Pladienolide B and the whole-cell proteome of human SW620 colorectal cancer cells (rows 1–168 of 336)

SW620 is a human colorectal adenocarcinoma line derived from a lymph node metastasis. Here it was exposed for 48 hours to a low nanomolar dose of pladienolide B and compared with control cultures. Pladienolide B is a natural macrolide that binds SF3B1, a core component of the U2 spliceosome, and blocks pre-mRNA splicing. Over a prolonged exposure this slows growth and reshapes gene expression.

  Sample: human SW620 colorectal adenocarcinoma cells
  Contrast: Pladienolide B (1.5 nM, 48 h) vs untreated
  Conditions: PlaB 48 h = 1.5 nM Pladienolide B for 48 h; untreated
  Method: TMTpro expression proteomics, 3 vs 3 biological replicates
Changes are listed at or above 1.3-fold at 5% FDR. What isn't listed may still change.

Of 7160 proteins tested, 180 were higher and 156 lower in “PlaB 48 h” than in “untreated”.

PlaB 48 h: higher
gene,protein name,fold,replicates agreeing
RAMAC,RNA guanine-N7 methyltransferase activating subunit,2×,3/3
GLT8D1,Glycosyltransferase 8 domain-containing protein 1,1.8×,3/3
BRMS1L,Breast cancer metastasis-suppressor 1-like protein,1.8×,3/3
CD99,CD99 antigen,1.8×,3/3
PTBP2,Polypyrimidine tract-binding protein 2,1.8×,3/3
MAGED2,Melanoma-associated antigen D2,1.8×,3/3
C1QTNF3,Complement C1q tumor necrosis factor-related protein 3,1.7×,3/3
S100P,Protein S100-P,1.7×,3/3
AFMID,Kynurenine formamidase,1.7×,3/3
SEC11C,Signal peptidase complex catalytic subunit SEC11C,1.7×,3/3
FBXO3,F-box only protein 3,1.7×,3/3
TMEM59,Transmembrane protein 59,1.6×,3/3
GNAI1,Guanine nucleotide-binding protein G(i) subunit alpha-1,1.6×,3/3
PRXL2A,Peroxiredoxin-like 2A,1.6×,3/3
SLC5A6,Sodium-dependent multivitamin transporter,1.6×,3/3
GDF15,Growth/differentiation factor 15,1.6×,3/3
PDCD4,Programmed cell death protein 4,1.6×,3/3
FKBP7,Peptidyl-prolyl cis-trans isomerase FKBP7,1.6×,3/3
ZNF622,Cytoplasmic 60S subunit biogenesis factor ZNF622,1.6×,3/3
CASP8,Caspase-8,1.6×,3/3
ATP6V0D1,V-type proton ATPase subunit d 1,1.6×,3/3
ASNS,Asparagine synthetase [glutamine-hydrolyzing],1.6×,3/3
MKRN1,E3 ubiquitin-protein ligase makorin-1,1.5×,3/3
NFKBIE,NF-kappa-B inhibitor epsilon,1.5×,3/3
BIN3,Bridging integrator 3,1.5×,3/3
GNE,Bifunctional UDP-N-acetylglucosamine 2-epimerase/N-acetylmannosamine kinase,1.5×,3/3
LSG1,Large subunit GTPase 1 homolog,1.5×,3/3
IGF2,Insulin-like growth factor 2,1.5×,3/3
MVP,Major vault protein,1.5×,3/3
PDK2,"[Pyruvate dehydrogenase (acetyl-transferring)] kinase isozyme 2, mitochondrial",1.5×,3/3
AKR1C3,Aldo-keto reductase family 1 member C3,1.5×,3/3
PJA2,E3 ubiquitin-protein ligase Praja-2,1.5×,3/3
TP53,Cellular tumor antigen p53,1.5×,3/3
VASN,Vasorin,1.5×,3/3
PPIL4,Peptidyl-prolyl cis-trans isomerase-like 4,1.5×,3/3
ASS1,Argininosuccinate synthase,1.5×,3/3
STAP2,Signal-transducing adaptor protein 2,1.5×,3/3
LMAN2L,VIP36-like protein,1.5×,3/3
MECP2,Methyl-CpG-binding protein 2,1.5×,3/3
CEACAM1,Cell adhesion molecule CEACAM1,1.5×,3/3
SNIP1,Smad nuclear-interacting protein 1,1.5×,3/3
ZNF260,Zinc finger protein 260,1.5×,3/3
CMAS,N-acylneuraminate cytidylyltransferase,1.5×,3/3
PNPLA6,Patatin-like phospholipase domain-containing protein 6,1.5×,3/3
RPRD1A,Regulation of nuclear pre-mRNA domain-containing protein 1A,1.5×,3/3
GLIPR2,Golgi-associated plant pathogenesis-related protein 1,1.5×,3/3
KLKB1,Plasma kallikrein,1.5×,3/3
RAB11FIP2,Rab11 family-interacting protein 2,1.5×,3/3
ACOT2,"Acyl-coenzyme A thioesterase 2, mitochondrial",1.5×,3/3
PDPR,"Pyruvate dehydrogenase phosphatase regulatory subunit, mitochondrial",1.5×,3/3
TRIM24,Transcription intermediary factor 1-alpha,1.4×,3/3
SULT1C2,Sulfotransferase 1C2,1.4×,3/3
SRRM2,Serine/arginine repetitive matrix protein 2,1.4×,3/3
AK3,"GTP:AMP phosphotransferase AK3, mitochondrial",1.4×,3/3
CD4,T-cell surface glycoprotein CD4,1.4×,3/3
MRC2,C-type mannose receptor 2,1.4×,3/3
FOLR1,Folate receptor alpha,1.4×,3/3
GFER,FAD-linked sulfhydryl oxidase ALR,1.4×,3/3
SMIM19,Small integral membrane protein 19,1.4×,3/3
UBE4A,Ubiquitin conjugation factor E4 A,1.4×,3/3
SF3B4,Splicing factor 3B subunit 4,1.4×,3/3
RNF128,E3 ubiquitin-protein ligase RNF128,1.4×,3/3
HTRA1,Serine protease HTRA1,1.4×,3/3
IRS2,Insulin receptor substrate 2,1.4×,3/3
RBM27,RNA-binding protein 27,1.4×,3/3
JMJD6,Bifunctional arginine demethylase and lysyl-hydroxylase JMJD6,1.4×,3/3
KRT19,"Keratin, type I cytoskeletal 19",1.4×,3/3
PIP4K2C,Phosphatidylinositol 5-phosphate 4-kinase type-2 gamma,1.4×,3/3
HSPA13,Heat shock 70 kDa protein 13,1.4×,3/3
DHCR24,Delta(24)-sterol reductase,1.4×,3/3
METTL16,RNA N(6)-adenosine-methyltransferase METTL16,1.4×,3/3
CYP27A1,"Sterol 26-hydroxylase, mitochondrial",1.4×,3/3
PRPF39,Pre-mRNA-processing factor 39,1.4×,3/3
ABCD2,ATP-binding cassette sub-family D member 2,1.4×,3/3
EPRS1,Bifunctional glutamate/proline--tRNA ligase,1.4×,3/3
UGDH,UDP-glucose 6-dehydrogenase,1.4×,3/3
MAP1B,Microtubule-associated protein 1B,1.4×,3/3
DHX9,ATP-dependent RNA helicase A,1.4×,3/3
DDX39A,ATP-dependent RNA helicase DDX39A,1.4×,3/3
NRBF2,Nuclear receptor-binding factor 2,1.4×,3/3
TOP2B,DNA topoisomerase 2-beta,1.4×,3/3
PPP4R3A,Serine/threonine-protein phosphatase 4 regulatory subunit 3A,1.4×,3/3
MAP2K6,Dual specificity mitogen-activated protein kinase kinase 6,1.4×,3/3
FBXO2,F-box only protein 2,1.4×,3/3

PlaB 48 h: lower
gene,protein,fold,replicates agreeing
H1-2,Histone H1.2,2.7×,3/3
H1-4,Histone H1.4,2.4×,3/3
H1-3,Histone H1.3,2.3×,3/3
H1-5,Histone H1.5,2.3×,3/3
TYMP,Thymidine phosphorylase,2×,3/3
TMEM163,Transmembrane protein 163,1.8×,3/3
CROCC,Rootletin,1.8×,3/3
GON7,EKC/KEOPS complex subunit GON7,1.8×,3/3
DSC2,Desmocollin-2,1.8×,3/3
CA8,Carbonic anhydrase-related protein,1.7×,3/3
CEP55,Centrosomal protein of 55 kDa,1.7×,3/3
SKP2,S-phase kinase-associated protein 2,1.7×,3/3
SKA1,SKA complex subunit 1,1.7×,3/3
KNSTRN,Small kinetochore-associated protein,1.6×,3/3
PLPP3,Phospholipid phosphatase 3,1.6×,3/3
TEDC2,Tubulin epsilon and delta complex protein 2,1.6×,3/3
PHLDA2,Pleckstrin homology-like domain family A member 2,1.6×,3/3
RPLP1,Large ribosomal subunit protein P1,1.6×,3/3
APOBEC3B,DNA dC->dU-editing enzyme APOBEC-3B,1.6×,3/3
MAD2L1,Mitotic spindle assembly checkpoint protein MAD2A,1.6×,3/3
MYO15B,Unconventional myosin-XVB,1.6×,3/3
LAMA3,Laminin subunit alpha-3,1.6×,3/3
UBE2C,Ubiquitin-conjugating enzyme E2 C,1.5×,3/3
RPLP2,Large ribosomal subunit protein P2,1.5×,3/3
FAM98C,Protein FAM98C,1.5×,3/3
MT1A,Metallothionein-1A,1.5×,3/3
ORC6,Origin recognition complex subunit 6,1.5×,3/3
CADPS2,Calcium-dependent secretion activator 2,1.5×,3/3
RRM2,Ribonucleoside-diphosphate reductase subunit M2,1.5×,3/3
IMPA2,Inositol monophosphatase 2,1.5×,3/3
POMP,Proteasome maturation protein,1.5×,3/3
HSBP1,Heat shock factor-binding protein 1,1.5×,3/3
CTU1,Cytoplasmic tRNA 2-thiolation protein 1,1.5×,3/3
TK1,"Thymidine kinase, cytosolic",1.5×,3/3
SLC43A1,Large neutral amino acids transporter small subunit 3,1.5×,3/3
SPAG5,Sperm-associated antigen 5,1.5×,3/3
SLIRP,"SRA stem-loop-interacting RNA-binding protein, mitochondrial",1.5×,3/3
MIS18A,Protein Mis18-alpha,1.5×,3/3
DIAPH3,Protein diaphanous homolog 3,1.5×,3/3
SKA2,Spindle and kinetochore-associated protein 2,1.5×,3/3
SPC24,Kinetochore protein Spc24,1.5×,3/3
TYMS,Thymidylate synthase,1.5×,3/3
CHORDC1,Cysteine and histidine-rich domain-containing protein 1,1.5×,3/3
ETFDH,"Electron transfer flavoprotein-ubiquinone oxidoreductase, mitochondrial",1.5×,3/3
CTNNAL1,Alpha-catulin,1.5×,3/3
CDCA3,Cell division cycle-associated protein 3,1.5×,3/3
GINS1,DNA replication complex GINS protein PSF1,1.5×,3/3
GMNN,Geminin,1.5×,3/3
CIT,Citron Rho-interacting kinase,1.5×,3/3
CEP112,Centrosomal protein of 112 kDa,1.5×,3/3
TMA7,Translation machinery-associated protein 7,1.4×,3/3
H2AC25,Histone H2A type 3,1.4×,3/3
CENPS,Centromere protein S,1.4×,3/3
SSBP2,Single-stranded DNA-binding protein 2,1.4×,3/3
CEP20,Centrosomal protein 20,1.4×,3/3
AURKB,Aurora kinase B,1.4×,3/3
CENATAC,Centrosomal AT-AC splicing factor,1.4×,3/3
SAPCD2,Suppressor APC domain-containing protein 2,1.4×,3/3
LDLRAP1,Low density lipoprotein receptor adapter protein 1,1.4×,3/3
LRRFIP1,Leucine-rich repeat flightless-interacting protein 1,1.4×,3/3
CD46,Membrane cofactor protein,1.4×,3/3
RPS12,Small ribosomal subunit protein eS12,1.4×,3/3
POLR3G,DNA-directed RNA polymerase III subunit RPC7,1.4×,3/3
CAMK4,Calcium/calmodulin-dependent protein kinase type IV,1.4×,3/3
CKB,Creatine kinase B-type,1.4×,3/3
MYL6,Myosin light polypeptide 6,1.4×,3/3
CENPM,Centromere protein M,1.4×,3/3
CCNB1,G2/mitotic-specific cyclin-B1,1.4×,3/3
CENPI,Centromere protein I,1.4×,3/3
POLD2,DNA polymerase delta subunit 2,1.4×,3/3
FAR1,Fatty acyl-CoA reductase 1,1.4×,3/3
TRMT61B,"tRNA (adenine(58)-N(1))-methyltransferase, mitochondrial",1.4×,3/3
GINS3,DNA replication complex GINS protein PSF3,1.4×,3/3
CETN3,Centrin-3,1.4×,3/3
AFAP1L2,Actin filament-associated protein 1-like 2,1.4×,3/3
RFC4,Replication factor C subunit 4,1.4×,3/3
H1-0,Histone H1.0,1.4×,3/3
RAD51AP1,RAD51-associated protein 1,1.4×,3/3
WDR87,WD repeat-containing protein 87,1.4×,3/3
CSRP2,Cysteine and glycine-rich protein 2,1.4×,3/3
DDX12P,Putative ATP-dependent DNA helicase DDX12,1.4×,3/3
CHRAC1,Chromatin accessibility complex protein 1,1.4×,3/3
LGALS1,Galectin-1,1.4×,3/3
PCLAF,PCNA-associated factor,1.4×,3/3

The linker histones H1.2, H1.3, H1.4 and H1.5 are among the most reduced proteins. So are several mitotic and cell-cycle proteins, including MAD2L1, UBE2C, CEP55, SKA1, SKP2, PBK and ECT2, which fits slower proliferation under splicing inhibition. On the rising side are stress-responsive proteins such as GDF15, asparagine synthetase (ASNS) and PDCD4.